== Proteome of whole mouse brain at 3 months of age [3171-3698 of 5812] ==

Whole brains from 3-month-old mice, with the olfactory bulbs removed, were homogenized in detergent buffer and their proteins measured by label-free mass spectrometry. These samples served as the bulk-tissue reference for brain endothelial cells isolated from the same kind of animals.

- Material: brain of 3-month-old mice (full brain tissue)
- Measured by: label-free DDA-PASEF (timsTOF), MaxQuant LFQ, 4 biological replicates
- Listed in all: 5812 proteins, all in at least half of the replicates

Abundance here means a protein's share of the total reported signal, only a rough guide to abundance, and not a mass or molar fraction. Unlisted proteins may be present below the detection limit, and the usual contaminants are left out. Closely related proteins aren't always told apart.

rank	gene_name	share (ppm)
3171	Spcs1	36
3172	Timm17b	36
3173	Bckdha	36
3174	Vps16	36
3175	Apip	36
3176	C2cd4c	36
3177	Cav1	36
3178	Ccdc88a	36
3179	Ehbp1	36
3180	Uprt	36
3181	Pde6d	36
3182	Lrp8	36
3183	Oas1a	36
3184	Fam91a1	36
3185	Magi2	35
3186	Bclaf1	35
3187	Phka1	35
3188	Pmch	35
3189	Irgq	35
3190	Sf3b4	35
3191	Gabra4	35
3192	Mrpl16	35
3193	Gmds	35
3194	Ap4e1	35
3195	Osbpl9	35
3196	Sbds	35
3197	Tomm40l	35
3198	Dap3	35
3199	Faim	35
3200	Kif3b	35
3201	Ampd3	35
3202	Capn1	35
3203	Tapbp	35
3204	Dpm1	35
3205	Fam98a	35
3206	Cntnap5a	35
3207	Dbndd1	35
3208	Tbcc	35
3209	Prkab2	35
3210	Trp53i11	35
3211	Fxr1	35
3212	Frmd8	35
3213	Ctif	35
3214	Hopx	35
3215	Znf512	35
3216	Spryd4	35
3217	Hapln1	35
3218	Mindy1	35
3219	Ppih	35
3220	Tcof1	35
3221	Cyp2d22	35
3222	Rab33b	35
3223	Rundc3b	35
3224	Trim46	35
3225	Cstf2	34
3226	Hccs	34
3227	Mcrip1	34
3228	Vps18	34
3229	Nt5c3b	34
3230	Cd34	34
3231	Bcas2	34
3232	Thtpa	34
3233	Lpcat1	34
3234	Adck1	34
3235	Sipa1l1	34
3236	Pitpnm3	34
3237	Svop	34
3238	Gjc3	34
3239	Cnot9	34
3240	Isca1	34
3241	Rell2	34
3242	Aifm3	34
3243	Ccdc22	34
3244	Mri1	34
3245	Sphk2	34
3246	Rprd1b	34
3247	Dynlt1	34
3248	Washc5	34
3249	Csdc2	34
3250	Cluh	34
3251	Macrod2	34
3252	Shoc2	34
3253	Plpp6	34
3254	Ano8	34
3255	Nek7	34
3256	Tmem14c	34
3257	Trappc6b	34
3258	Hdac6	34
3259	Ube2q1	34
3260	Iqsec3	34
3261	Nptx2	34
3262	Golga5	33
3263	Vps8	33
3264	Senp7	33
3265	Atp2a3	33
3266	Plcl2	33
3267	Stat3	33
3268	Eif1b	33
3269	Dlgap3	33
3270	Gmppa	33
3271	Snrpa	33
3272	Rasa1	33
3273	Cntn4	33
3274	Pdk1	33
3275	Saraf	33
3276	Slc7a10	33
3277	Golm2	33
3278	Stx8	33
3279	Rgs8	33
3280	Plcb3	33
3281	Sh2d5	33
3282	Mmab	33
3283	Ccdc127	33
3284	Efnb2	33
3285	Nck1	33
3286	Esyt2	33
3287	Adgrb3	33
3288	Sgpl1	33
3289	Hmgb3	33
3290	Amt	33
3291	Pqbp1	33
3292	Atp9a	33
3293	Srsf11	33
3294	Q8VE95	33
3295	Chid1	33
3296	Lman1	33
3297	Asphd2	33
3298	Ccar1	33
3299	Itgb2	33
3300	Fxr2	33
3301	Rcn1	33
3302	Dr1	33
3303	Lemd3	33
3304	Rbfox3	33
3305	Rasgrf1	33
3306	Clcn3	33
3307	Dock1	33
3308	Tubgcp3	33
3309	Taf15	33
3310	Arfgef1	33
3311	Mturn	33
3312	Podxl	33
3313	Tra2a	32
3314	Zranb2	32
3315	Wdr11	32
3316	Scyl1	32
3317	Sigmar1	32
3318	Mrps34	32
3319	Rps27l	32
3320	Snrpa1	32
3321	Rtkn	32
3322	Tpd52l1	32
3323	Pgap1	32
3324	Upf2	32
3325	Pkib	32
3326	Cyth2	32
3327	Tsc22d3	32
3328	Atp13a1	32
3329	Gatb	32
3330	Maip1	32
3331	Usp10	32
3332	Pigu	32
3333	Castor2	32
3334	Cox15	32
3335	Dhx29	32
3336	Pelo	32
3337	Cherp	32
3338	Clcn4	32
3339	Fam120c	32
3340	Nrbp2	32
3341	Dcakd	32
3342	Serpina1e	32
3343	Rpl28	32
3344	Pgam5	32
3345	Vkorc1l1	32
3346	Ube2z	32
3347	Gbf1	32
3348	Tars2	32
3349	Cdc26	32
3350	Slc7a8	32
3351	Mia2	32
3352	Kazn	32
3353	Tmed8	32
3354	Raph1	32
3355	Ptpmt1	32
3356	Dnajc10	32
3357	Kcnj3	32
3358	Wipf2	32
3359	Lnpep	32
3360	Rnf11	32
3361	Pfkfb2	32
3362	Rexo2	32
3363	Elp3	32
3364	Lrrc8a	32
3365	Map7	31
3366	Gpc1	31
3367	Amigo1	31
3368	G6pc3	31
3369	Sorcs2	31
3370	Dgkd	31
3371	Ankrd34a	31
3372	Cbx5	31
3373	Myh11	31
3374	Atrn	31
3375	Fmr1	31
3376	Chmp7	31
3377	Lyrm7	31
3378	Mob2	31
3379	Bltp2	31
3380	Elp4	31
3381	Papss1	31
3382	Usp47	31
3383	Nipsnap3b	31
3384	Ttl	31
3385	Mrps18c	31
3386	Plcb4	31
3387	Pik3r1	31
3388	Impdh2	31
3389	Eif2b2	31
3390	Clvs2	31
3391	Trpv2	31
3392	Ntrk3	31
3393	Tenm4	31
3394	Arhgef10	31
3395	Sdf2l1	31
3396	Hapln2	31
3397	Tbce	31
3398	Stau1	31
3399	Ca4	31
3400	Scn3b	31
3401	Rabgef1	31
3402	Eif2b5	31
3403	Spg7	31
3404	Mapk9	31
3405	Sars2	31
3406	Rps6ka5	31
3407	Mrtfb	31
3408	Kcnab1	31
3409	Chn1	31
3410	Tmod1	31
3411	Ephb3	31
3412	Serpinh1	31
3413	Flii	31
3414	Ddx19b	31
3415	Ndel1	31
3416	Slc35g2	31
3417	Cldn10	31
3418	Tbc1d15	31
3419	Bag3	31
3420	Tubg1	31
3421	Ica1	31
3422	Rtn4ip1	31
3423	Triap1	31
3424	Sarm1	31
3425	Iba57	31
3426	Snx30	31
3427	Agpat5	31
3428	H3-3a/H3-5	30
3429	Baiap3	30
3430	Hypk	30
3431	Cyp51a1	30
3432	Hip1	30
3433	Chgb	30
3434	Fsd1l	30
3435	Rcc1	30
3436	Kcna6	30
3437	Bnip1	30
3438	Prickle2	30
3439	Gatm	30
3440	Cfdp1	30
3441	Ptpn9	30
3442	Eif2b3	30
3443	Fbxo22	30
3444	Fbxl15	30
3445	Fmnl1	30
3446	Cad	30
3447	Smn1	30
3448	Csad	30
3449	Mrpl32	30
3450	Th	30
3451	Limk1	30
3452	Celf4	30
3453	Nup155	30
3454	Plxnd1	30
3455	Naglu	30
3456	Cpped1	30
3457	Srsf4	30
3458	Usp39	30
3459	Fads2	30
3460	Pds5b	30
3461	Bcar1	30
3462	Tecpr2	30
3463	Golgb1	30
3464	Prpf6	30
3465	Zdhhc5	30
3466	Dmxl1	30
3467	Aktip	30
3468	Cnpy4	30
3469	Arvcf	30
3470	Plcd1	30
3471	Yars2	30
3472	Mbnl2	29
3473	Acan	29
3474	Taok1	29
3475	Orai2	29
3476	Kank4	29
3477	Ttr	29
3478	Dnajc8	29
3479	Icmt	29
3480	Aamp	29
3481	Trappc2	29
3482	Ppm1l	29
3483	Psen1	29
3484	Fibp	29
3485	Cdh11	29
3486	Prpf31	29
3487	Eps8l2	29
3488	Thsd7a	29
3489	Spred1	29
3490	Bltp3b	29
3491	Supv3l1	29
3492	Ntmt1	29
3493	Sf3a1	29
3494	Msi1	29
3495	Dnajc13	29
3496	Mms19	29
3497	Sh2b1	29
3498	Tspan14	29
3499	Ythdf1	29
3500	Slmap	29
3501	Ntaq1	29
3502	Golga2	29
3503	Rasa3	29
3504	Mtss1	29
3505	Ptcd3	29
3506	Gm2a	29
3507	Fhit	29
3508	Nhp2	29
3509	Phf5a	29
3510	Polr2b	29
3511	Mtmr7	29
3512	Impdh1	29
3513	Cbl	29
3514	Poglut1	29
3515	Borcs6	29
3516	Ago2	29
3517	Tiam2	29
3518	Kcnd3	28
3519	Diaph2	28
3520	Nudt5	28
3521	Dnal1	28
3522	Vars2	28
3523	Lin7b	28
3524	Pip4p1	28
3525	Vmp1	28
3526	Ctsa	28
3527	Mios	28
3528	Prkaa1	28
3529	Ddx19a	28
3530	Zfyve1	28
3531	Borcs7	28
3532	Abraxas2	28
3533	Bpgm	28
3534	Kcnab3	28
3535	Cbx1	28
3536	Usp19	28
3537	Rasal2	28
3538	Scamp2	28
3539	Hspa13	28
3540	Pnkd	28
3541	Cmc2	28
3542	Dpp7	28
3543	Hexa	28
3544	Fat2	28
3545	Eef1e1	28
3546	Ap3s2	28
3547	Surf1	28
3548	Cox20	28
3549	Adcy8	28
3550	Tmem132b	28
3551	Meak7	28
3552	Aacs	28
3553	Evi5l	28
3554	Tusc2	28
3555	Hbs1l	28
3556	Lpar1	28
3557	Cald1	28
3558	Osbpl10	28
3559	Stat5b/Stat5a	28
3560	Camsap1	28
3561	Spata2l	28
3562	Naa25	28
3563	Tjp1	28
3564	Prmt7	28
3565	Dzank1	28
3566	Abca7	28
3567	Shank2	28
3568	Zer1	28
3569	Grik2	28
3570	Sos1	28
3571	Plgrkt	28
3572	Mid1	28
3573	Reps1	28
3574	Lsm8	28
3575	Mrps23	28
3576	Mtres1	28
3577	Mrps7	28
3578	Serpine2	28
3579	Sec61a2	28
3580	Dhrs4	27
3581	Yes1	27
3582	Nudcd1	27
3583	Fdxr	27
3584	Ylpm1	27
3585	Zyx	27
3586	Vldlr	27
3587	Dcaf8	27
3588	Bcam	27
3589	Sdc3	27
3590	Mrpl45	27
3591	Afg1l	27
3592	Slc30a1	27
3593	Dab2ip	27
3594	Bpnt2	27
3595	Pcbd2	27
3596	Ppp1r3f	27
3597	Brcc3	27
3598	Pcbp3	27
3599	Csnk1g3	27
3600	Larp6	27
3601	Scrg1	27
3602	Mrpl38	27
3603	Galk2	27
3604	Lsm14b	27
3605	Cpd	27
3606	Commd3	27
3607	Astn2	27
3608	Aftph	27
3609	Itpk1	27
3610	Hm13	27
3611	Cox17	27
3612	Fuom	27
3613	Dusp15	27
3614	Faf1	27
3615	Cmip	27
3616	Mrps26	27
3617	Itih3	27
3618	Casp3	27
3619	Adgrb2	27
3620	Coq8a	27
3621	Nop56	27
3622	Gfpt1	27
3623	Dpp9	27
3624	Kcnc2	27
3625	Pnck	27
3626	Fkbp5	27
3627	Abcc1	27
3628	Ppp1r12c	27
3629	Tm9sf3	27
3630	Acacb	27
3631	Xpo5	27
3632	Ngly1	27
3633	Selenoo	27
3634	Itch	27
3635	Ppp1r8	27
3636	Rhof	27
3637	Dtymk	27
3638	Tnpo1	27
3639	Ca10	27
3640	Idi1	27
3641	Raf1	27
3642	Fhip2a	27
3643	Sqor	27
3644	Stt3a	27
3645	Serpinb1b	26
3646	Mycbp	26
3647	Supt5h	26
3648	Ikbkg	26
3649	Ripor1	26
3650	Tbk1	26
3651	Ifi35	26
3652	Gtf2b	26
3653	Snrpd1	26
3654	Pabpc4	26
3655	Acp2	26
3656	Ptprj	26
3657	Pex5	26
3658	Wdr91	26
3659	Sdk2	26
3660	Cbs	26
3661	Qrsl1	26
3662	Chga	26
3663	Brinp2	26
3664	Clstn3	26
3665	Gab1	26
3666	Acsf3	26
3667	Mon2	26
3668	Tmem62	26
3669	Eif2a	26
3670	Gng11	26
3671	Wwox	26
3672	Rfk	26
3673	Phldb1	26
3674	Slc18a2	26
3675	Ddhd1	26
3676	Gramd1b	26
3677	Cldnd1	26
3678	Pkig	26
3679	Nsun2	26
3680	Sez6	26
3681	Ncoa5	26
3682	Mgst1	26
3683	Sec23b	26
3684	Lss	26
3685	Gimap8	26
3686	Cc2d1a	26
3687	Pde4a	26
3688	Trappc13	26
3689	Pdzd8	26
3690	Nup210	26
3691	Plscr3	26
3692	Tprkb	26
3693	Abcf3	26
3694	Dlgap1	26
3695	Armcx3	26
3696	Arhgef9	26
3697	Eif2s3y	26
3698	Coq10b	26